GDI2 – Rab GDP dissociation inhibitor, Canis lupus

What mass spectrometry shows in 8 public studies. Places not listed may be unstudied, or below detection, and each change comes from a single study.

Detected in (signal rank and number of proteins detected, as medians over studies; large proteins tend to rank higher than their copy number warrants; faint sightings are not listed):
MDCK cells (Canis lupus familiaris with Influenza A virus); rank 330 of 1300 (1 study)
MDCK cells; rank 260 of 740 (1 study)
SI-6 cells (Canis lupus familiaris with Influenza A virus); rank 360 of 1300 (1 study)
mammary tumor; rank 690 of 2000 (1 study)

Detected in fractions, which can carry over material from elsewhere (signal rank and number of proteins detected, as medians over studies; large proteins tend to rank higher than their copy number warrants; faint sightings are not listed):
dog uterine stromal cells, extracellular vesicles; rank 160 of 2200 (1 study)
jejunum, mucus; rank 210 of 3500 (1 study)
distal colon, mucus; rank 220 of 3600 (1 study)
bone marrow mesenchymal stem cells, culture medium; rank 88 of 560 (1 study)
ileum, mucus; rank 250 of 3100 (1 study)
duodenum, mucus; rank 260 of 3300 (1 study)
proximal colon, mucus; rank 280 of 3200 (1 study)
cecum, mucus; rank 260 of 2700 (1 study)
MDCK cells, extracellular vesicles; rank 130 of 570 (1 study)

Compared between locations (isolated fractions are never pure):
pooled cerebrospinal fluid from dogs; SEC fraction 3 (EV-enriched) vs intact CSF: 57× higher (n=3)
pooled cerebrospinal fluid from dogs; SEC fraction 3 vs SEC fraction 4: 15× higher (n=3)
pooled cerebrospinal fluid from dogs; SEC fraction 3 vs SEC fraction 5: 96× higher (n=3)